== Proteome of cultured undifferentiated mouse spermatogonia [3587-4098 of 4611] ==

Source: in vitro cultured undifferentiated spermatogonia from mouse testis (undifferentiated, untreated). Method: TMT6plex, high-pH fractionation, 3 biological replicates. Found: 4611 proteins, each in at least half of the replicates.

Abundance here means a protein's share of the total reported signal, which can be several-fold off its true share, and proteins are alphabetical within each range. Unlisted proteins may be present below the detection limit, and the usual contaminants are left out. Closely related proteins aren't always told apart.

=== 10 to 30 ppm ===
- 2900026A02Rik, RIKEN cDNA 2900026A02 gene
- 5031439G07Rik, Uncharacterized protein KIAA0930 homolog
- Aamdc, Mth938 domain-containing protein
- Aasdhppt, L-aminoadipate-semialdehyde dehydrogenase-phosphopantetheinyl transferase
- Abhd16a, Phosphatidylserine lipase ABHD16A
- Abitram, Protein Abitram
- Abraxas2, BRISC complex subunit Abraxas 2
- Acaa1b, 3-ketoacyl-CoA thiolase B, peroxisomal
- Acad8, Isobutyryl-CoA dehydrogenase, mitochondrial
- Acbd5, Acyl-CoA-binding domain-containing protein 5
- Acox1, Peroxisomal acyl-coenzyme A oxidase 1
- Actr10, Actin-related protein 10
- Afg1l, AFG1-like ATPase
- Ago2, Protein argonaute-2
- Ahcyl1, S-adenosylhomocysteine hydrolase-like protein 1
- Aifm2, Ferroptosis suppressor protein 1
- Aip, AH receptor-interacting protein
- Ak6, Adenylate kinase isoenzyme 6
- Akap9, A-kinase anchor protein 9
- Akt1, RAC-alpha serine/threonine-protein kinase
- Akt2, RAC-beta serine/threonine-protein kinase
- Aldh6a1, Methylmalonate-semialdehyde/malonate-semialdehyde dehydrogenase [acylating], mitochondrial
- Ankrd28, Serine/threonine-protein phosphatase 6 regulatory ankyrin repeat subunit A
- Ap4b1, AP-4 complex subunit beta-1
- Apmap, Adipocyte plasma membrane-associated protein
- Appl2, DCC-interacting protein 13-beta
- Arap1, Arf-GAP with Rho-GAP domain, ANK repeat and PH domain-containing protein 1
- Arhgap10, Rho GTPase-activating protein 10
- Arhgap23, Rho GTPase-activating protein 23
- Arhgap35, Rho GTPase-activating protein 35
- Arl6ip1, ADP-ribosylation factor-like protein 6-interacting protein 1
- Arl8a, ADP-ribosylation factor-like protein 8A
- Arvcf, Splicing regulator ARVCF
- As3mt, Arsenite methyltransferase
- Ascc3, Activating signal cointegrator 1 complex subunit 3
- Atad5, ATPase family AAA domain-containing protein 5
- Ate1, Arginyl-tRNA--protein transferase 1
- Atf7ip, Activating transcription factor 7-interacting protein 1
- Atg3, Ubiquitin-like-conjugating enzyme ATG3
- Atg5, Autophagy protein 5
- Atg7, Ubiquitin-like modifier-activating enzyme ATG7
- Atm, Serine-protein kinase ATM
- Aurka, Aurora kinase A
- Babam1, BRISC and BRCA1-A complex member 1
- Baiap2l1, BAR/IMD domain-containing adapter protein 2-like 1
- Bbs9, Protein PTHB1
- Bet1l, BET1-like protein
- Bltp1, Bridge-like lipid transfer protein family member 1
- Bnc2, Zinc finger protein basonuclin-2
- Boll, Protein boule-like
- Bpnt2, Golgi-resident adenosine 3',5'-bisphosphate 3'-phosphatase
- Brca2, Breast cancer type 2 susceptibility protein homolog
- Brms1, Breast cancer metastasis-suppressor 1 homolog
- Brwd1, Bromodomain and WD repeat-containing protein 1
- C2cd5, C2 domain-containing protein 5
- Cabin1, Calcineurin-binding protein cabin-1
- Camsap3, Calmodulin-regulated spectrin-associated protein 3
- Capn15, Calpain-15
- Casp9, Caspase-9
- Ccdc43, Coiled-coil domain-containing protein 43
- Ccdc88a, Girdin
- Cda, Cytidine deaminase
- Cdc123, Translation initiation factor eIF2 assembly protein
- Cdc37l1, Hsp90 co-chaperone Cdc37-like 1
- Cdc42bpa, Serine/threonine-protein kinase MRCK alpha
- Cdk9, Cyclin-dependent kinase 9
- Cdkal1, Threonylcarbamoyladenosine tRNA methylthiotransferase
- Cdyl, Chromodomain Y-like protein
- Cemip2, Cell surface hyaluronidase
- Cend1, Cell cycle exit and neuronal differentiation protein 1
- Cenpq, Centromere protein Q
- Cep120, Centrosomal protein of 120 kDa
- Cep97, Centrosomal protein of 97 kDa
- Cers6, Ceramide synthase 6
- Cfap300, Cilia- and flagella-associated protein 300
- Ciao1, Probable cytosolic iron-sulfur protein assembly protein CIAO1
- Ciao3, Cytosolic iron-sulfur assembly component 3
- Cnn2, Calponin-2
- Cnnm3, Metal transporter CNNM3
- Cntrl, Centriolin
- Coa6, Cytochrome c oxidase assembly factor 6 homolog
- Cog1, Conserved oligomeric Golgi complex subunit 1
- Cog4, Conserved oligomeric Golgi complex subunit 4
- Coq7, NADPH-dependent 3-demethoxyubiquinone 3-hydroxylase, mitochondrial
- Cplane1, Ciliogenesis and planar polarity effector 1
- Cpne3, Copine-3
- Crat, Carnitine O-acetyltransferase
- Crot, Peroxisomal carnitine O-octanoyltransferase
- Csnk1d, Casein kinase I isoform delta
- Csnk1g1, Casein kinase I isoform gamma-1
- Ctps2, CTP synthase 2
- Ctsz, Cathepsin Z
- Cutc, Copper homeostasis protein cutC homolog
- Czib, CXXC motif containing zinc binding protein
- D8Ertd738e, Leydig cell tumor 10 kDa protein homolog
- Dapk3, Death-associated protein kinase 3
- Dars2, Aspartate--tRNA ligase, mitochondrial
- Dbil5, Diazepam-binding inhibitor-like 5
- Dcaf4, DDB1- and CUL4-associated factor 4
- Dcaf5, DDB1- and CUL4-associated factor 5
- Dcun1d1, DCN1-like protein 1
- Dcun1d5, DCN1-like protein 5
- Ddhd1, Phospholipase DDHD1
- Ddx19b, RNA helicase
- Dennd2b, DENN domain-containing protein 2B
- Depdc5, GATOR1 complex protein DEPDC5
- Dgkz, Diacylglycerol kinase zeta
- Dhx35, Probable ATP-dependent RNA helicase DHX35
- Diablo, Diablo IAP-binding mitochondrial protein
- Diaph2, Protein diaphanous homolog 2
- Dmac2, Distal membrane-arm assembly complex protein 2
- Dnajc21, DnaJ homolog subfamily C member 21
- Dock1, Dedicator of cytokinesis protein 1
- Dop1a, Protein DOP1A
- Dop1b, Protein DOP1B
- Dst, Dystonin
- Dtx2, Probable E3 ubiquitin-protein ligase DTX2
- Dtx3l, E3 ubiquitin-protein ligase DTX3L
- Dync2i2, Cytoplasmic dynein 2 intermediate chain 2
- Eif2ak3, Eukaryotic translation initiation factor 2-alpha kinase 3
- Elmo3, Engulfment and cell motility protein 3
- Elp6, Elongator complex protein 6
- Emc7, Endoplasmic reticulum membrane protein complex subunit 7
- Enoph1, Enolase-phosphatase E1
- Epb41l3, Band 4.1-like protein 3
- Epcam, Epithelial cell adhesion molecule
- Eps15, Epidermal growth factor receptor substrate 15
- Evi5, Ecotropic viral integration site 5 protein
- Exoc5, Exocyst complex component 5
- Exosc4, Exosome complex component RRP41
- Eya3, Protein phosphatase EYA3
- Fat1, FAT atypical cadherin 1
- Fblim1, Filamin-binding LIM protein 1
- Fbrsl1, Fibrosin-like 1
- Fbxo21, F-box only protein 21
- Fbxw8, F-box/WD repeat-containing protein 8
- Fcf1, rRNA-processing protein FCF1 homolog
- Fcho2, F-BAR domain only protein 2
- Fgd1, FYVE, RhoGEF and PH domain-containing protein 1
- Fhip1b, FHF complex subunit HOOK-interacting protein 1B
- Fra10ac1, Protein FRA10AC1 homolog
- Ftsj1, tRNA (cytidine(32)/guanosine(34)-2'-O)-methyltransferase
- Fyn, Tyrosine-protein kinase Fyn
- Fzr1, Fizzy-related protein homolog
- Gabpb2, GA-binding protein subunit beta-2
- Gatm, Glycine amidinotransferase, mitochondrial
- Gca, Grancalcin
- Gfer, FAD-linked sulfhydryl oxidase ALR
- Gfpt2, Glutamine--fructose-6-phosphate aminotransferase [isomerizing] 2
- Ggnbp2, Gametogenetin-binding protein 2
- Ggps1, Geranylgeranyl pyrophosphate synthase
- Glrx, Glutaredoxin-1
- Gm35315, Predicted gene, 35315
- Gmds, GDP-mannose 4,6 dehydratase
- Gmppb, Mannose-1-phosphate guanylyltransferase catalytic subunit beta
- Gmpr, GMP reductase 1
- Gnai3, Guanine nucleotide-binding protein G(i) subunit alpha-3
- Gnas, Guanine nucleotide-binding protein G(s) subunit alpha isoforms XLas
- Gne, Bifunctional UDP-N-acetylglucosamine 2-epimerase/N-acetylmannosamine kinase
- Gnpda2, Glucosamine-6-phosphate deaminase 2
- Gosr1, Golgi SNAP receptor complex member 1
- Gpn3, GPN-loop GTPase 3
- Grcc10, Protein C10
- Gstm6, Glutathione S-transferase Mu 6
- Hacd2, Very-long-chain (3R)-3-hydroxyacyl-CoA dehydratase 2
- Hao2, 2-Hydroxyacid oxidase 2
- Hap1, Huntingtin-associated protein 1
- Haus7, HAUS augmin-like complex subunit 7
- Hdac5, Histone deacetylase 5
- Heatr5b, HEAT repeat-containing protein 5B
- Hectd3, E3 ubiquitin-protein ligase HECTD3
- Hikeshi, Protein Hikeshi
- Hmox1, Heme oxygenase 1
- Homer2, Homer protein homolog 2
- Hsd17b7, 3-keto-steroid reductase/17-beta-hydroxysteroid dehydrogenase 7
- Htatip2, Protein HTATIP2
- Hypk, Huntingtin-interacting protein K
- Iah1, Isoamyl acetate-hydrolyzing esterase 1 homolog
- Idh2, Isocitrate dehydrogenase [NADP], mitochondrial
- Ilrun, Protein ILRUN
- Ipo8, Importin-8
- Itpk1, Inositol-tetrakisphosphate 1-kinase
- Jakmip1, Janus kinase and microtubule-interacting protein 1
- Kif21b, Kinesin-like protein KIF21B
- Kif3a, Kinesin-like protein KIF3A
- Kif3b, Kinesin-like protein KIF3B
- Kif7, Kinesin-like protein KIF7
- Kifbp, KIF-binding protein
- Klhdc2, Kelch domain-containing protein 2
- Krit1, Krev interaction trapped protein 1
- L2hgdh, L-2-hydroxyglutarate dehydrogenase, mitochondrial
- Lemd2, LEM domain-containing protein 2
- Leng8, Leukocyte receptor cluster member 8 homolog
- Lhpp, Phospholysine phosphohistidine inorganic pyrophosphate phosphatase
- Lonp2, Lon protease homolog 2, peroxisomal
- Lpcat3, Lysophospholipid acyltransferase 5
- Lpp, Lipoma-preferred partner homolog
- Lrch4, Leucine-rich repeat and calponin homology domain-containing protein 4
- Lrrc1, Leucine-rich repeat-containing protein 1
- Lsm12, Protein LSM12
- Lsm5, LSM5 homolog, U6 small nuclear RNA and mRNA degradation associated
- Lzic, Protein LZIC
- Man2b1, Lysosomal alpha-mannosidase
- Map1b, Microtubule-associated protein 1B
- Map2k7, Dual specificity mitogen-activated protein kinase kinase 7
- Map3k15, Mitogen-activated protein kinase kinase kinase 15
- Map3k7, Mitogen-activated protein kinase kinase kinase 7
- Mastl, Serine/threonine-protein kinase greatwall
- Mavs, Mitochondrial antiviral-signaling protein
- Mbd2, Methyl-CpG-binding domain protein 2
- Mcrs1, Microspherule protein 1
- Med15, Mediator of RNA polymerase II transcription subunit 15
- Med17, Mediator of RNA polymerase II transcription subunit 17
- Med25, Mediator of RNA polymerase II transcription subunit 25
- Med4, Mediator of RNA polymerase II transcription subunit 4
- Mettl14, N(6)-adenosine-methyltransferase non-catalytic subunit METTL14
- Mettl2, tRNA N(3)-cytidine methyltransferase METTL2
- Mfge8, Lactadherin
- Mgmt, Methylated-DNA--protein-cysteine methyltransferase
- Mical1, [F-actin]-monooxygenase MICAL1
- Mis18a, Protein Mis18-alpha
- Mis18bp1, Mis18-binding protein 1
- Mkln1, Muskelin
- Mrm1, rRNA methyltransferase 1, mitochondrial
- Mrm3, rRNA methyltransferase 3, mitochondrial
- Mroh1, Maestro heat-like repeat-containing protein family member 1
- Mrpl17, Large ribosomal subunit protein bL17m
- Mrpl18, Large ribosomal subunit protein uL18m
- Mrpl19, Large ribosomal subunit protein bL19m
- Mrpl24, Large ribosomal subunit protein uL24m
- Mrpl35, Large ribosomal subunit protein bL35m
- Mrpl38, Large ribosomal subunit protein mL38
- Mrpl4, Large ribosomal subunit protein uL4m
- Mrpl44, Large ribosomal subunit protein mL44
- Mrpl52, Large ribosomal subunit protein mL52
- Mrpl58, Large ribosomal subunit protein mL62
- Mrpl9, Large ribosomal subunit protein bL9m
- Mrps18a, Large ribosomal subunit protein mL66
- Mrps18b, Small ribosomal subunit protein mS40
- Mrps24, Small ribosomal subunit protein uS3m
- Mrps6, Small ribosomal subunit protein bS6m
- Mta3, Metastasis-associated protein MTA3
- Mtap, S-methyl-5'-thioadenosine phosphorylase
- Mtfr1l, Mitochondrial fission regulator 1-like
- Mtg1, Mitochondrial ribosome-associated GTPase 1
- Mtmr12, Myotubularin-related protein 12
- Mtmr9, Myotubularin-related protein 9
- Mtpap, Poly(A) RNA polymerase, mitochondrial
- Mtrfr, Mitochondrial translation release factor in rescue
- Myo7a, Unconventional myosin-VIIa
- Nacc1, Nucleus accumbens-associated protein 1
- Nanos3, Nanos homolog 3
- Napa, Alpha-soluble NSF attachment protein
- Ncdn, Neurochondrin
- Ncoa2, Nuclear receptor coactivator 2
- Ncstn, Nicastrin
- Ndrg4, Protein NDRG4
- Ndufb11, NADH dehydrogenase [ubiquinone] 1 beta subcomplex subunit 11, mitochondrial
- Ndufb7, NADH dehydrogenase [ubiquinone] 1 beta subcomplex subunit 7
- Ndufc2, NADH dehydrogenase [ubiquinone] 1 subunit C2
- Necap1, Adaptin ear-binding coat-associated protein 1
- Nedd1, Protein NEDD1
- Neil2, Endonuclease 8-like 2
- Nenf, Neudesin
- Neurl4, Neuralized-like protein 4
- Nkiras2, NF-kappa-B inhibitor-interacting Ras-like protein 2
- Nme3, Nucleoside diphosphate kinase 3
- Nsmce4a, Non-structural maintenance of chromosomes element 4
- Nt5c, 5'(3')-deoxyribonucleotidase, cytosolic type
- Nt5dc1, 5'-nucleotidase domain-containing protein 1
- Nt5dc2, 5'-nucleotidase domain containing 2
- Ntan1, Protein N-terminal asparagine amidohydrolase
- Nthl1, Endonuclease III-like protein 1
- Nubpl, Iron-sulfur cluster transfer protein NUBPL
- Nudt16l1, Tudor-interacting repair regulator protein
- Nudt2, Bis(5'-nucleosyl)-tetraphosphatase [asymmetrical]
- Numb, Protein numb homolog
- Nup42, Nucleoporin NUP42
- Nup62cl, Nucleoporin 62 C-terminal like
- Nutm1, NUT family member 1
- Obi1, ORC ubiquitin ligase 1
- Ocrl, Inositol polyphosphate 5-phosphatase OCRL
- Orc4, Origin recognition complex subunit 4
- Ostf1, Osteoclast-stimulating factor 1
- Otud7b, OTU domain-containing protein 7B
- Otulin, Ubiquitin thioesterase otulin
- Oxr1, Oxidation resistance protein 1
- P33monox, Putative monooxygenase p33MONOX
- Pacrgl, PACRG-like protein
- Padi3, Protein-arginine deiminase type-3
- Pagr1a, PAXIP1-associated glutamate-rich protein 1A
- Parp14, Protein mono-ADP-ribosyltransferase PARP14
- Parp3, Protein mono-ADP-ribosyltransferase PARP3
- Pasd1, Gene model 1141, (NCBI)
- Patl1, Protein PAT1 homolog 1
- Paxbp1, PAX3- and PAX7-binding protein 1
- Pcbp3, Poly(rC)-binding protein 3
- Pcf11, Pre-mRNA cleavage complex 2 protein Pcf11
- Pcif1, mRNA (2'-O-methyladenosine-N(6)-)-methyltransferase
- Pclaf, PCNA-associated factor
- Pctp, Phosphatidylcholine transfer protein
- Pcyox1, Prenylcysteine oxidase 1
- Pdcd2l, Programmed cell death protein 2-like
- Pea15, Astrocytic phosphoprotein PEA-15
- Pex6, Peroxisomal ATPase PEX6
- Pgs1, CDP-diacylglycerol--glycerol-3-phosphate 3-phosphatidyltransferase, mitochondrial
- Phf10, PHD finger protein 10
- Phf13, PHD finger protein 13
- Pi4k2a, Phosphatidylinositol 4-kinase type 2-alpha
- Pigk, GPI-anchor transamidase
- Pin4, Peptidyl-prolyl cis-trans isomerase NIMA-interacting 4
- Pinx1, PIN2/TERF1-interacting telomerase inhibitor 1
- Pitpna, Phosphatidylinositol transfer protein alpha isoform
- Plekhh3, Pleckstrin homology domain-containing family H member 3
- Plod3, Multifunctional procollagen lysine hydroxylase and glycosyltransferase LH3
- Pmvk, Phosphomevalonate kinase
- Pno1, RNA-binding protein PNO1
- Pnpo, Pyridoxine-5'-phosphate oxidase
- Poglut1, Protein O-glucosyltransferase 1
- Poglut2, Protein O-glucosyltransferase 2
- Polr2j, DNA-directed RNA polymerase II subunit RPB11
- Polr2m, Polymerase (RNA) II (DNA directed) polypeptide M
- Pot1, Protection of telomeres protein 1
- Ppcs, Phosphopantothenate--cysteine ligase
- Ppp1r13b, Apoptosis-stimulating of p53 protein 1
- Ppp1r14b, Protein phosphatase 1 regulatory subunit 14B
- Ppp1r35, Protein phosphatase 1 regulatory subunit 35
- Ppp4r1, Serine/threonine-protein phosphatase 4 regulatory subunit 1
- Ppt1, Palmitoyl-protein thioesterase 1
- Pramel1, Preferentially expressed antigen in melanoma-like protein 1
- Prcc, Papillary Renal Cell carcinoma (Translocation-associated)
- Prdm2, PR domain zinc finger protein 2
- Prex1, Phosphatidylinositol 3,4,5-trisphosphate-dependent Rac exchanger 1 protein
- Prkd3, Serine/threonine-protein kinase D3
- Prpf18, Pre-mRNA-splicing factor 18
- Prpf40b, Pre-mRNA-processing factor 40 homolog B
- Prrc1, Protein PRRC1
- Prrc2b, Protein PRRC2B
- Prxl2a, Peroxiredoxin-like 2A
- Psmg3, Proteasome assembly chaperone 3
- Psmg4, Proteasome assembly chaperone 4
- Ptcd1, Pentatricopeptide repeat-containing protein 1, mitochondrial
- Ptpn1, Tyrosine-protein phosphatase non-receptor type 1
- Purb, Transcriptional regulator protein Pur-beta
- Q6PIU9, Uncharacterized protein FLJ45252 homolog
- Q91V76, Ester hydrolase C11orf54 homolog
- Q9CWB7, Glutaredoxin-like protein C5orf63 homolog
- Qsox2, Sulfhydryl oxidase 2
- R3hdm1, R3H domain containing 1
- Rab11fip4, Rab11 family-interacting protein 4
- Rab11fip5, Rab11 family-interacting protein 5
- Rab34, Ras-related protein Rab-34
- Rabgap1, Rab GTPase-activating protein 1
- Rabif, Guanine nucleotide exchange factor MSS4
- Rad51, DNA repair protein RAD51 homolog 1
- Ralgapb, Ral GTPase-activating protein subunit beta
- Ralgps2, Ras-specific guanine nucleotide-releasing factor RalGPS2
- Rasa1, Ras GTPase-activating protein 1
- Rb1, Retinoblastoma-associated protein
- Rbfox2/Rbfox1, RNA binding protein fox-1 homolog 2
- Rbm15b, Putative RNA-binding protein 15B
- Rbp1, Retinol-binding protein 1
- Rbsn, Rabenosyn-5
- Rcn2, Reticulocalbin-2
- Rec8, Meiotic recombination protein REC8 homolog
- Recql5, ATP-dependent DNA helicase Q5
- Rere, Arginine-glutamic acid dipeptide repeats protein
- Ric8b, Chaperone Ric-8B
- Rlf, Rearranged L-myc fusion sequence
- Rnf121, E3 ubiquitin ligase Rnf121
- Rnf220, E3 ubiquitin-protein ligase Rnf220
- RO60, RNA-binding protein Ro60
- Ropn1l, Ropporin-1-like protein
- Rpusd2, Pseudouridylate synthase RPUSD2
- Rxra, Retinoic acid receptor RXR-alpha
- Rybp, RING1 and YY1-binding protein
- Sap30, Histone deacetylase complex subunit SAP30
- Saysd1, SAYSvFN domain-containing protein 1
- Scamp2, Secretory carrier-associated membrane protein 2
- Scfd2, Sec1 family domain-containing protein 2
- Sco2, Protein SCO2 homolog, mitochondrial
- Scrn2, Secernin-2
- Sdcbp, Syntenin-1
- Sephs1, Selenide, water dikinase 1
- Septin10, Septin-10
- Septin3, Neuronal-specific septin-3
- Septin6, Septin-6
- Setd2, Histone-lysine N-methyltransferase SETD2
- Sfswap, Splicing factor, suppressor of white-apricot homolog
- Sh2b1, SH2B adapter protein 1
- Sh3glb1, Endophilin-B1
- Sh3pxd2b, SH3 and PX domain-containing protein 2B
- Shcbp1, SHC SH2 domain-binding protein 1
- Sipa1, Signal-induced proliferation-associated protein 1
- Sirt2, NAD-dependent protein deacetylase sirtuin-2
- Sirt6, NAD-dependent protein deacylase sirtuin-6
- Ska3, SKA complex subunit 3
- Slain2, SLAIN motif-containing protein 2
- Slc25a13, Electrogenic aspartate/glutamate antiporter SLC25A13, mitochondrial
- Slc25a46, Mitochondrial outer membrane protein SLC25A46
- Slc38a10, Solute carrier family 38 member 10
- Slc4a2, Anion exchange protein 2
- Slc7a1, High affinity cationic amino acid transporter 1
- Slc7a6os, Probable RNA polymerase II nuclear localization protein SLC7A6OS
- Slfn8, Schlafen family member 8
- Sms, Spermine synthase
- Snap23, Synaptosomal-associated protein 23
- Snap91, Clathrin coat assembly protein AP180
- Snapc1, snRNA-activating protein complex subunit 1
- Snrpd1, Small nuclear ribonucleoprotein Sm D1
- Snrpf, Small nuclear ribonucleoprotein F
- Sohlh1, Spermatogenesis- and oogenesis-specific basic helix-loop-helix-containing protein 1
- Sorbs1, Sorbin and SH3 domain-containing protein 1
- Spast, Spastin
- Spcs1, Signal peptidase complex subunit 1
- Sphk1, Sphingosine kinase 1
- Spint1, Kunitz-type protease inhibitor 1
- Ssr4, Translocon-associated protein subunit delta
- Stim1, Stromal interaction molecule 1
- Stk3, Serine/threonine-protein kinase 3
- Stxbp5, Syntaxin-binding protein 5
- Sumf2, Inactive C-alpha-formylglycine-generating enzyme 2
- Sun1, SUN domain-containing protein 1
- Supt3, SPT3, SAGA and STAGA complex component
- Surf4, Surfeit locus protein 4
- Szrd1, SUZ RNA-binding domain-containing
- Tab1, TGF-beta-activated kinase 1 and MAP3K7-binding protein 1
- Tab3, TGF-beta-activated kinase 1 and MAP3K7-binding protein 3
- Taf1a, TATA box-binding protein-associated factor RNA polymerase I subunit A
- Taf1c, TATA box-binding protein-associated factor RNA polymerase I subunit C
- Taf5, Transcription initiation factor TFIID subunit 5
- Taf5l, TAF5-like RNA polymerase II p300/CBP-associated factor-associated factor 65 kDa subunit 5L
- Tbc1d22a, TBC1 domain family member 22A
- Tbl1xr1, F-box-like/WD repeat-containing protein TBL1XR1
- Tbpl1, TATA box-binding protein-like 1
- Tcaf2, TRPM8 channel-associated factor 2
- Tex11, Testis-expressed protein 11
- Tex2, Testis-expressed protein 2
- Tfb1m, Dimethyladenosine transferase 1, mitochondrial
- Thap11, THAP domain-containing protein 11
- Them4, Acyl-coenzyme A thioesterase THEM4
- Thoc7, THO complex subunit 7 homolog
- Timmdc1, Complex I assembly factor TIMMDC1, mitochondrial
- Tinf2, TERF1-interacting nuclear factor 2
- Tjap1, Tight junction-associated protein 1
- Tmem201, Transmembrane protein 201
- Tmem87b, Transmembrane protein 87B
- Tnpo2, Transportin-2
- Tnrc6b, Trinucleotide repeat-containing gene 6B protein
- Tom1, Target of Myb1 membrane trafficking protein
- Top3b, DNA topoisomerase 3-beta-1
- Tprkb, EKC/KEOPS complex subunit Tprkb
- Trappc3, Trafficking protein particle complex subunit 3
- Trim21, E3 ubiquitin-protein ligase TRIM21
- Trip13, Pachytene checkpoint protein 2 homolog
- Tsc22d4, TSC22 domain family protein 4
- Tsen2, tRNA-splicing endonuclease subunit Sen2
- Ttc21b, Tetratricopeptide repeat protein 21B
- Txlng, Gamma-taxilin
- Tyms, Thymidylate synthase
- Uba52/Ubb/Ubc, Ubiquitin-ribosomal protein eL40 fusion protein
- Ubap1, Ubiquitin-associated protein 1
- Ube2f, NEDD8-conjugating enzyme UBE2F
- Ube2s, Ubiquitin-conjugating enzyme E2 S
- Ube3a, Ubiquitin-protein ligase E3A
- Ube4a, Ubiquitin conjugation factor E4 A
- Ubn1, Ubinuclein-1
- Ubr3, E3 ubiquitin-protein ligase UBR3
- Ubxn7, UBX domain-containing protein 7
- Uggt2, UDP-glucose:glycoprotein glucosyltransferase 1
- Unc119, Protein unc-119 homolog A
- Upf3a, UPF3 regulator of nonsense transcripts homolog A (Yeast)
- Upf3b, UPF3 regulator of nonsense transcripts homolog B (yeast)
- Usp1, Ubiquitin carboxyl-terminal hydrolase 1
- Utf1, Undifferentiated embryonic cell transcription factor 1
- Utp23, rRNA-processing protein UTP23 homolog
- Vangl2, Vang-like protein 2
- Vma22, Vacuolar ATPase assembly protein VMA22
- Vmp1, Vacuole membrane protein 1
- Vps25, Vacuolar protein-sorting-associated protein 25
- Vps26c, Vacuolar protein sorting-associated protein 26C
- Vps29, Vacuolar protein sorting-associated protein 29
- Vps35l, VPS35 endosomal protein-sorting factor-like
- Vps39, Vam6/Vps39-like protein
- Vps53, Vacuolar protein sorting-associated protein 53 homolog
- Vps72, Vacuolar protein sorting-associated protein 72 homolog
- Wasf1, Actin-binding protein WASF1
- Washc5, WASH complex subunit 5
- Wdr35, WD repeat-containing protein 35
- Wdr41, WD repeat-containing protein 41
- Wdr62, WD repeat-containing protein 62
- Wipi2, WD repeat domain phosphoinositide-interacting protein 2
- Yipf5, Protein YIPF5
- Yju2, Splicing factor YJU2
- Yrdc, Threonylcarbamoyl-AMP synthase
- Zbed4, Zinc finger BED domain-containing protein 4
- Zbtb43, Zinc finger and BTB domain-containing protein 43
- Zc3h3, Zinc finger CCCH domain-containing protein 3
- Zcchc3, Zinc finger CCHC domain-containing protein 3
- Zdhhc13, Palmitoyltransferase ZDHHC13
- Zfhx3, Zinc finger homeobox protein 3
- Zfp729b, AA987161 protein
- Zfyve26, Zinc finger FYVE domain-containing protein 26
- Znf263, Zinc finger protein 263
- Znf346, Zinc finger protein 346
- Znf48, Zinc finger protein 48
- Znf740, Zinc finger protein 740
- Znf787, Zinc finger protein 787
- Zng1, Zinc-regulated GTPase metalloprotein activator 1
- Zranb3, DNA annealing helicase and endonuclease ZRANB3
- Zrsr2-ps1, U2 small nuclear ribonucleoprotein auxiliary factor 35 kDa subunit-related protein 2-like
- Zswim3, Zinc finger SWIM domain-containing protein 3